## Ap1s3 – AP-1 complex subunit sigma-3 in Mus musculus

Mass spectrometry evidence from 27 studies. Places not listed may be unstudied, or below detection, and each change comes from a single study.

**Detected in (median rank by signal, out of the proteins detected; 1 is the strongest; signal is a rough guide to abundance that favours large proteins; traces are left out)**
  marginal zone B cells — no. 1900 of 4900 (1 study)
  splenic marginal zone B cells — no. 1900 of 4900 (1 study)
  colon (Mus musculus with Citrobacter rodentium) — no. 2300 of 4700 (1 study)
  kidney — no. 2900 of 6000 (3 studies, 2800 to 4200)
  activated B cells — no. 3400 of 7800 (2 studies, 3200 to 3600)
  pancreas — no. 3400 of 7400 (2 studies, 2400 to 4500)
  spleen B cells — no. 3300 of 5900 (2 studies, 3200 to 3300)
  B cells — no. 3500 of 6000 (1 study)
  stomach — no. 4000 of 7400 (2 studies, 2600 to 5400)
  MutuDC cells — no. 3700 of 6400 (1 study)
  large intestine — no. 4000 of 7300 (1 study)
  CD8+ T cells — no. 4100 of 6900 (4 studies, 3000 to 4900)
  spleen — no. 4600 of 8400 (4 studies, 2300 to 5100)
  spinal cord macrophages — no. 4700 of 8400 (1 study)
  kidney tubules — no. 4200 of 6600 (1 study)
  lung — no. 4900 of 8400 (3 studies, 4100 to 5100)
  thymus — no. 4900 of 8000 (1 study)
  glomeruli — no. 5500 of 9700 (1 study)
  T cells — no. 5100 of 7400 (1 study)
  BV-2 cells — no. 5700 of 8100 (1 study)

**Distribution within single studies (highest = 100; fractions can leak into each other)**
  stomach 100, kidney 84, large intestine 50, lung 35

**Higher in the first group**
  primary B cells from mouse lymph nodes, activated in culture | rapamycin vs no rapamycin, both with anti-IgM + anti-CD40 + IL-4 | 2× (n=3)
  primary B cells from mouse lymph nodes | MYCi361 vs untreated, both activated | 1.8× (n=3)
  CD8+ T cells from wild-type mice | CD3/CD28 stimulation for 48 h vs not stimulated, Foxk1 knockout | 1.5× (n=4)
  kidney of C57BL/6J mice | 4 weeks vs 1 week of age | 1.6× (n=10)
  spleen of C57BL/6J mice | 4 weeks vs 1 week of age | quantified only in 4 weeks (n=10)

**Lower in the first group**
  splenic follicular B cells from mice, sorted and activated in culture with anti-IgM and IL-4 for 24 h | Myc knockout vs control | 1.6× (n=3)
  primary B cells from mouse lymph nodes | activated vs naive | 3.6× (n=3)
  B cells purified from lymph nodes of adult C57BL/6 mice | anti-CD40 + IL-4 (40 h) vs naive | 4.2× (n=3)
  B cells purified from lymph nodes of adult C57BL/6 mice | anti-IgM (40 h) vs naive | 2× (n=3)
  B cells purified from lymph nodes of adult C57BL/6 mice | anti-IgM + anti-CD40 (40 h) vs naive | 2.5× (n=3)
  B cells purified from lymph nodes of adult C57BL/6 mice | anti-IgM + anti-CD40 + IL-4 (40 h) vs naive | 5× (n=3)
  B cells purified from lymph nodes of adult C57BL/6 mice | anti-IgM + IL-4 (40 h) vs naive | 6.6× (n=3)
  subcutaneous white adipose tissue of male C57BL/6J mice | cold (5 °C) vs thermoneutral (30 °C), 3 weeks | 1.9× (n=5)